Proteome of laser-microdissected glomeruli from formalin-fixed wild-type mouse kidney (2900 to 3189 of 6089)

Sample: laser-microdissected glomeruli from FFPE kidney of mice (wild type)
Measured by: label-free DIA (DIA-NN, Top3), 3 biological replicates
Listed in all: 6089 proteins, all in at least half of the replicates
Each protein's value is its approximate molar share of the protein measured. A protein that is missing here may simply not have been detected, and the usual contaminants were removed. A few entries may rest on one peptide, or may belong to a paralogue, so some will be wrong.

| gene name | description | share (ppm) |
| --- | --- | --- |
| Snf8 | Vacuolar-sorting protein SNF8 | 45 |
| Hpcal1/Hpca | Hippocalcin-like protein 1 | 45 |
| Rrp1 | Ribosomal RNA processing protein 1 homolog A | 45 |
| Vps13c | Intermembrane lipid transfer protein VPS13C | 45 |
| Znrf2 | E3 ubiquitin-protein ligase ZNRF2 | 45 |
| Sntb1 | Beta-1-syntrophin | 45 |
| Usp10 | Ubiquitin carboxyl-terminal hydrolase 10 | 45 |
| Camk2b/Camk2g | Calcium/calmodulin-dependent protein kinase type II subunit beta | 45 |
| Slc8a1 | Sodium/calcium exchanger 1 | 45 |
| Rassf8 | Ras association domain-containing protein 8 | 45 |
| Hnf1a/Hmbox1/Hnf1b | Hepatocyte nuclear factor 1-alpha | 45 |
| Pnkp | Bifunctional polynucleotide phosphatase/kinase | 45 |
| Nudt5 | ADP-sugar pyrophosphatase | 45 |
| Rexo2 | Oligoribonuclease, mitochondrial | 45 |
| Impdh2 | Inosine-5'-monophosphate dehydrogenase 2 | 45 |
| Cul4b | Cullin-4B | 45 |
| Hmox1 | Heme oxygenase 1 | 45 |
| Abcf3 | ATP-binding cassette sub-family F member 3 | 45 |
| Ace2 | Angiotensin-converting enzyme 2 | 44 |
| Ripk1 | Receptor-interacting serine/threonine-protein kinase 1 | 44 |
| Cygb | Cytoglobin | 44 |
| U2af1 | Splicing factor U2AF 35 kDa subunit | 44 |
| Wdr82 | WD repeat-containing protein 82 | 44 |
| Kctd10 | BTB/POZ domain-containing adapter for CUL3-mediated RhoA degradation protein 3 | 44 |
| Specc1 | Cytospin-B | 44 |
| Rnf214 | RING finger protein 214 | 44 |
| Tdrd3 | Tudor domain-containing protein 3 | 44 |
| Dlgap4 | Disks large-associated protein 4 | 44 |
| Lnpk | Endoplasmic reticulum junction formation protein lunapark | 44 |
| Nploc4 | Nuclear protein localization protein 4 homolog | 44 |
| Diaph2 | Protein diaphanous homolog 2 | 44 |
| Wdfy3 | WD repeat and FYVE domain-containing protein 3 | 44 |
| Arhgdib | Rho GDP-dissociation inhibitor 2 | 44 |
| Arl6ip1 | ADP-ribosylation factor-like protein 6-interacting protein 1 | 44 |
| Mia3 | Transport and Golgi organization protein 1 homolog | 44 |
| Pafah1b2 | Platelet-activating factor acetylhydrolase IB subunit alpha2 | 44 |
| Glrx5 | Glutaredoxin-related protein 5, mitochondrial | 44 |
| Aox4/Aox3/Xdh | Aldehyde oxidase 4 | 44 |
| Epb41 | Protein 4.1 | 44 |
| Brca2 | Breast cancer type 2 susceptibility protein homolog | 44 |
| Itgb2 | Integrin beta-2 | 44 |
| Seh1l | Nucleoporin SEH1 | 44 |
| Rtf1 | RNA polymerase-associated protein RTF1 homolog | 44 |
| Gak | Cyclin-G-associated kinase | 44 |
| Acot8 | Acyl-coenzyme A thioesterase 8 | 44 |
| Wtap | Pre-mRNA-splicing regulator WTAP | 44 |
| Fchsd2 | F-BAR and double SH3 domains protein 2 | 44 |
| Cutc | Copper homeostasis protein cutC homolog | 44 |
| Mcat | Malonyl-CoA-acyl carrier protein transacylase, mitochondrial | 44 |
| Cherp | Calcium homeostasis endoplasmic reticulum protein | 44 |
| Mfge8 | Lactadherin | 44 |
| Pcp4 | Calmodulin regulator protein PCP4 | 44 |
| Timm8b | Mitochondrial import inner membrane translocase subunit Tim8 B | 44 |
| Aoc3 | Amine oxidase [copper-containing] 3 | 44 |
| Tbcel | Tubulin-specific chaperone cofactor E-like protein | 44 |
| Ubl3 | Ubiquitin-like protein 3 | 44 |
| Pfdn5 | Prefoldin subunit 5 | 44 |
| Dctn5 | Dynactin subunit 5 | 44 |
| Abr | Active breakpoint cluster region-related protein | 44 |
| Pxmp4 | Peroxisomal membrane protein 4 | 44 |
| Naalad2 | N-acetylated-alpha-linked acidic dipeptidase 2 | 44 |
| Pou2f1/Pou2f2/Pou2f3 | POU domain, class 2, transcription factor 1 | 44 |
| Crat | Carnitine O-acetyltransferase | 44 |
| Nasp | Nuclear autoantigenic sperm protein | 44 |
| Clptm1 | Putative lipid scramblase CLPTM1 | 44 |
| Abcb10 | ATP-binding cassette sub-family B member 10, mitochondrial | 44 |
| Ipo5 | Importin-5 | 44 |
| Gsdmd | Gasdermin-D | 44 |
| Eva1b | Protein eva-1 homolog B | 44 |
| Osbpl8 | Oxysterol-binding protein-related protein 8 | 44 |
| Mep1a | Meprin A subunit alpha | 44 |
| Atp7a | Copper-transporting ATPase 1 | 44 |
| Sigirr | Single Ig IL-1-related receptor | 44 |
| Slc9a1 | Sodium/hydrogen exchanger 1 | 44 |
| Cfdp1 | Craniofacial development protein 1 | 44 |
| Vangl1 | Vang-like protein 1 | 44 |
| Mier1 | Mesoderm induction early response protein 1 | 44 |
| Abcb7 | Iron-sulfur clusters transporter ABCB7, mitochondrial | 44 |
| Mrpl11 | Large ribosomal subunit protein uL11m | 44 |
| Aspscr1 | Tether containing UBX domain for GLUT4 | 44 |
| Cnnm4 | Metal transporter CNNM4 | 43 |
| Mesd | LRP chaperone MESD | 43 |
| Lig3 | DNA ligase 3 | 43 |
| Srm | Spermidine synthase | 43 |
| Gspt1/Gspt2 | Eukaryotic peptide chain release factor GTP-binding subunit ERF3A | 43 |
| Wdr81 | WD repeat-containing protein 81 | 43 |
| Apip | Methylthioribulose-1-phosphate dehydratase | 43 |
| Naa50 | N-alpha-acetyltransferase 50 | 43 |
| Ipo9 | Importin-9 | 43 |
| Snip1 | Smad nuclear-interacting protein 1 | 43 |
| Tap1 | Antigen peptide transporter 1 | 43 |
| Exoc5 | Exocyst complex component 5 | 43 |
| Scyl2 | SCY1-like protein 2 | 43 |
| Akap8 | A-kinase anchor protein 8 | 43 |
| Rnmt | mRNA cap guanine-N(7) methyltransferase | 43 |
| Selenos | Selenoprotein S | 43 |
| Hpx | Hemopexin | 43 |
| Mta1 | Metastasis-associated protein MTA1 | 43 |
| Sncg | Gamma-synuclein | 43 |
| Vapa | Vesicle-associated membrane protein-associated protein A | 43 |
| Znf592 | Zinc finger protein 592 | 43 |
| C4bpa | C4b-binding protein | 43 |
| Gpkow | G-patch domain and KOW motifs-containing protein | 43 |
| Lmf2 | Lipase maturation factor 2 | 43 |
| Snx15 | Sorting nexin-15 | 43 |
| Alkbh3 | Alpha-ketoglutarate-dependent dioxygenase alkB homolog 3 | 43 |
| Prxl2a | Peroxiredoxin-like 2A | 43 |
| Armcx2 | Armadillo repeat-containing X-linked protein 2 | 43 |
| Iigp1 | Interferon-inducible GTPase 1 | 43 |
| Tmem126b | Complex I assembly factor TMEM126B, mitochondrial | 43 |
| Ssr1 | Translocon-associated protein subunit alpha | 43 |
| Sf3b4 | Splicing factor 3B subunit 4 | 43 |
| Lias | Lipoyl synthase, mitochondrial | 43 |
| App | Amyloid-beta precursor protein | 43 |
| Commd10 | COMM domain-containing protein 10 | 43 |
| Elac2 | Zinc phosphodiesterase ELAC protein 2 | 43 |
| Stx8 | Syntaxin-8 | 43 |
| Adck1 | AarF domain-containing protein kinase 1 | 43 |
| Chchd6 | MICOS complex subunit Mic25 | 43 |
| Pabpn1 | Polyadenylate-binding protein 2 | 42 |
| Rufy3 | Protein RUFY3 | 42 |
| Aqp1 | Aquaporin-1 | 42 |
| Nfkb1 | Nuclear factor NF-kappa-B p105 subunit | 42 |
| Plekha7 | Pleckstrin homology domain-containing family A member 7 | 42 |
| Emcn | Endomucin | 42 |
| Chtop | Chromatin target of PRMT1 protein | 42 |
| Gls | Glutaminase kidney isoform, mitochondrial | 42 |
| Q9D937 | Uncharacterized protein C11orf98 homolog | 42 |
| Foxj2 | Forkhead box protein J2 | 42 |
| Mfap1 | Microfibrillar-associated protein 1 | 42 |
| Nudt4 | Diphosphoinositol polyphosphate phosphohydrolase 2 | 42 |
| P4ha1 | Prolyl 4-hydroxylase subunit alpha-1 | 42 |
| Pdcl3 | Phosducin-like protein 3 | 42 |
| Ufd1 | Ubiquitin recognition factor in ER-associated degradation protein 1 | 42 |
| Wfs1 | Wolframin | 42 |
| Exoc3 | Exocyst complex component 3 | 42 |
| Erbin | Erbin | 42 |
| Npr1 | Atrial natriuretic peptide receptor 1 | 42 |
| Fkbp10 | Peptidyl-prolyl cis-trans isomerase FKBP10 | 42 |
| Glod5 | Glyoxalase domain-containing protein 5 | 42 |
| Crip2 | Cysteine-rich protein 2 | 42 |
| Adgrg1 | Adhesion G-protein coupled receptor G1 | 42 |
| Axl | Tyrosine-protein kinase receptor UFO | 42 |
| Ate1 | Arginyl-tRNA--protein transferase 1 | 42 |
| Nap1l1 | Nucleosome assembly protein 1-like 1 | 42 |
| Hm13 | Signal peptide peptidase | 42 |
| Bgn | Biglycan | 42 |
| Zfand6 | AN1-type zinc finger protein 6 | 42 |
| Mrpl41 | Large ribosomal subunit protein mL41 | 42 |
| Herc4 | Probable E3 ubiquitin-protein ligase HERC4 | 42 |
| Gprc5c | G-protein coupled receptor family C group 5 member C | 42 |
| Myo7a | Unconventional myosin-VIIa | 42 |
| Gbp2 | Guanylate-binding protein 2 | 42 |
| Mtmr3 | Phosphatidylinositol-3,5-bisphosphate 3-phosphatase MTMR3 | 42 |
| Nat2 | Arylamine N-acetyltransferase 2 | 42 |
| Pdpk1 | 3-phosphoinositide-dependent protein kinase 1 | 42 |
| Zbtb20 | Zinc finger and BTB domain-containing protein 20 | 42 |
| Cisd2 | CDGSH iron-sulfur domain-containing protein 2 | 42 |
| Pnpla6 | Patatin-like phospholipase domain-containing protein 6 | 42 |
| Bnip1 | Vesicle transport protein SEC20 | 42 |
| Arl1 | ADP-ribosylation factor-like protein 1 | 42 |
| Setd7 | Histone-lysine N-methyltransferase SETD7 | 42 |
| Dnaja2 | DnaJ homolog subfamily A member 2 | 42 |
| Cd34 | Hematopoietic progenitor cell antigen CD34 | 41 |
| Appl2 | DCC-interacting protein 13-beta | 41 |
| Prodh2 | Hydroxyproline dehydrogenase | 41 |
| Parp12 | Protein mono-ADP-ribosyltransferase PARP12 | 41 |
| Smad3/Smad2/Smad9 | Mothers against decapentaplegic homolog 3 | 41 |
| Bcl7c/Bcl7b/Bcl7a | B-cell CLL/lymphoma 7 protein family member C | 41 |
| Bak1 | Bcl-2 homologous antagonist/killer | 41 |
| P3h1 | Prolyl 3-hydroxylase 1 | 41 |
| Champ1 | Chromosome alignment-maintaining phosphoprotein 1 | 41 |
| Usp24 | Ubiquitin carboxyl-terminal hydrolase 24 | 41 |
| Dlc1 | Rho GTPase-activating protein 7 | 41 |
| Znf22 | Zinc finger protein 22 | 41 |
| Mrpl28 | Large ribosomal subunit protein bL28m | 41 |
| Cd47 | Leukocyte surface antigen CD47 | 41 |
| Crlf3 | Cytokine receptor-like factor 3 | 41 |
| Hacl1 | 2-hydroxyacyl-CoA lyase 1 | 41 |
| Brd4 | Bromodomain-containing protein 4 | 41 |
| Nsun2 | RNA cytosine C(5)-methyltransferase NSUN2 | 41 |
| Ncln | BOS complex subunit NCLN | 41 |
| Tle4/Tle2/Tle3/… | Transducin-like enhancer protein 4 | 41 |
| Usp8 | Ubiquitin carboxyl-terminal hydrolase 8 | 41 |
| Rps6ka4 | Ribosomal protein S6 kinase alpha-4 | 41 |
| Natd1 | Protein NATD1 | 41 |
| Cnot2 | CCR4-NOT transcription complex subunit 2 | 41 |
| Cdc42ep4 | Cdc42 effector protein 4 | 41 |
| Nae1 | NEDD8-activating enzyme E1 regulatory subunit | 41 |
| Mdc1 | Mediator of DNA damage checkpoint protein 1 | 41 |
| Elp1 | Elongator complex protein 1 | 41 |
| Vma21 | Vacuolar ATPase assembly integral membrane protein Vma21 | 41 |
| Abraxas2 | BRISC complex subunit Abraxas 2 | 41 |
| Fech | Ferrochelatase, mitochondrial | 41 |
| Igkv5-48 | Immunoglobulin kappa variable 5-48 | 41 |
| Akap13 | A-kinase anchor protein 13 | 41 |
| Ap3d1 | AP-3 complex subunit delta-1 | 41 |
| Pitpna | Phosphatidylinositol transfer protein alpha isoform | 41 |
| Sun1 | SUN domain-containing protein 1 | 41 |
| Agps | Alkyldihydroxyacetonephosphate synthase, peroxisomal | 41 |
| Pld1 | Phospholipase D1 | 41 |
| Rbck1 | RanBP-type and C3HC4-type zinc finger-containing protein 1 | 41 |
| Rab27a | Ras-related protein Rab-27A | 41 |
| Plekha2 | Pleckstrin homology domain-containing family A member 2 | 41 |
| Washc1 | WASH complex subunit 1 | 40 |
| Lztfl1 | Leucine zipper transcription factor-like protein 1 | 40 |
| Arhgef10 | Rho guanine nucleotide exchange factor 10 | 40 |
| Mtr | Methionine synthase | 40 |
| Casp8 | Caspase-8 | 40 |
| Coro1a | Coronin-1A | 40 |
| Rnf40 | E3 ubiquitin-protein ligase BRE1B | 40 |
| Inpp5f | Phosphatidylinositide phosphatase SAC2 | 40 |
| Wdr91 | WD repeat-containing protein 91 | 40 |
| Gclc | Glutamate--cysteine ligase catalytic subunit | 40 |
| Cd200 | OX-2 membrane glycoprotein | 40 |
| Commd9 | COMM domain-containing protein 9 | 40 |
| Polr3c | DNA-directed RNA polymerase III subunit RPC3 | 40 |
| Ighg1 | Ig gamma-1 chain C region, membrane-bound form | 40 |
| Pfkfb2 | 6-phosphofructo-2-kinase/fructose-2,6-bisphosphatase 2 | 40 |
| Vcpip1 | Deubiquitinating protein VCPIP1 | 40 |
| Hdac7 | Histone deacetylase 7 | 40 |
| Suox | Sulfite oxidase, mitochondrial | 40 |
| Znfx1 | NFX1-type zinc finger-containing protein 1 | 40 |
| Rdh13 | Retinol dehydrogenase 13 | 40 |
| Vtn | Vitronectin | 40 |
| Abhd11 | sn-1-specific diacylglycerol lipase ABHD11 | 40 |
| Nipsnap3b | Protein NipSnap homolog 3B | 40 |
| Hsd11b1 | 11-beta-hydroxysteroid dehydrogenase 1 | 40 |
| Atp6v1e2 | V-type proton ATPase subunit E 2 | 40 |
| Ccs | Copper chaperone for superoxide dismutase | 40 |
| Dhrs7 | Dehydrogenase/reductase SDR family member 7 | 40 |
| Snx4 | Sorting nexin-4 | 40 |
| Zc3h15 | Zinc finger CCCH domain-containing protein 15 | 40 |
| Pakap | PALM2-AKAP2 fusion protein | 40 |
| Akap9 | A-kinase anchor protein 9 | 40 |
| Dip2b | Disco-interacting protein 2 homolog B | 40 |
| Rbm5 | RNA-binding protein 5 | 40 |
| Wipf2 | WAS/WASL-interacting protein family member 2 | 40 |
| Cryab | Alpha-crystallin B chain | 40 |
| Mad2l1 | Mitotic spindle assembly checkpoint protein MAD2A | 40 |
| Ntmt1 | N-terminal Xaa-Pro-Lys N-methyltransferase 1 | 40 |
| Pard3 | Partitioning defective 3 homolog | 40 |
| Scly | Selenocysteine lyase | 40 |
| Syde1 | Rho GTPase-activating protein SYDE1 | 40 |
| Nacc1 | Nucleus accumbens-associated protein 1 | 40 |
| Pip4k2b | Phosphatidylinositol 5-phosphate 4-kinase type-2 beta | 40 |
| Pex14 | Peroxisomal membrane protein PEX14 | 40 |
| Alg8 | Dolichyl pyrophosphate Glc1Man9GlcNAc2 alpha-1,3-glucosyltransferase | 40 |
| Irag1 | Inositol 1,4,5-triphosphate receptor associated 1 | 40 |
| Ppp4r1 | Serine/threonine-protein phosphatase 4 regulatory subunit 1 | 40 |
| Slc16a1 | Monocarboxylate transporter 1 | 40 |
| Rasgrp2 | RAS guanyl-releasing protein 2 | 40 |
| Mif | Macrophage migration inhibitory factor | 40 |
| Rusf1 | RUS family member 1 | 40 |
| Cdk17/Cdk16 | Cyclin-dependent kinase 17 | 40 |
| Med22 | Mediator of RNA polymerase II transcription subunit 22 | 40 |
| Actr10 | Actin-related protein 10 | 40 |
| Plpp1 | Phospholipid phosphatase 1 | 40 |
| Tbc1d9b | TBC1 domain family member 9B | 40 |
| Mien1 | Migration and invasion enhancer 1 | 40 |
| Smarca2/Smarca4 | SWI/SNF-related matrix-associated actin-dependent regulator of chromatin subfamily A member 2 | 40 |
| Coa3 | Cytochrome c oxidase assembly factor 3 homolog, mitochondrial | 40 |
| Ccdc124 | Coiled-coil domain-containing protein 124 | 40 |
| Wdr44 | WD repeat-containing protein 44 | 40 |
| Snx8 | Sorting nexin-8 | 40 |
| Mpp7 | MAGUK p55 subfamily member 7 | 39 |
| Golga1 | Golgin subfamily A member 1 | 39 |
| Mtmr12 | Myotubularin-related protein 12 | 39 |
| Maco1 | Macoilin | 39 |
| Dkc1 | H/ACA ribonucleoprotein complex subunit DKC1 | 39 |
| Mapk9/Mapk10 | Mitogen-activated protein kinase 9 | 39 |
| Art3 | Ecto-ADP-ribosyltransferase 3 | 39 |
| Ephb4/Epha5/Epha8 | Ephrin type-B receptor 4 | 39 |
| Ttc5 | Tetratricopeptide repeat protein 5 | 39 |
| Maoa | Amine oxidase [flavin-containing] A | 39 |
| Cers5 | Ceramide synthase 5 | 39 |
| Ciao3 | Cytosolic iron-sulfur assembly component 3 | 39 |
| Ergic3 | Endoplasmic reticulum-Golgi intermediate compartment protein 3 | 39 |
| Cdc34/Ube2r2 | Ubiquitin-conjugating enzyme E2 R1 | 39 |
| Usp13 | Ubiquitin carboxyl-terminal hydrolase 13 | 39 |
| Trir | Telomerase RNA component interacting RNase | 39 |
| Bdh1 | D-beta-hydroxybutyrate dehydrogenase, mitochondrial | 39 |
| Nudt16l1 | Tudor-interacting repair regulator protein | 39 |
| Hk2 | Hexokinase-2 | 39 |
| Tgoln1/Tgoln2 | Trans-Golgi network integral membrane protein 1 | 39 |
| Dapk3 | Death-associated protein kinase 3 | 39 |
| Q80X32 | UPF0461 protein C5orf24 homolog | 39 |
| Mrpl18 | Large ribosomal subunit protein uL18m | 39 |
| Aimp2 | Aminoacyl tRNA synthase complex-interacting multifunctional protein 2 | 39 |
| Tbrg4 | FAST kinase domain-containing protein 4 | 39 |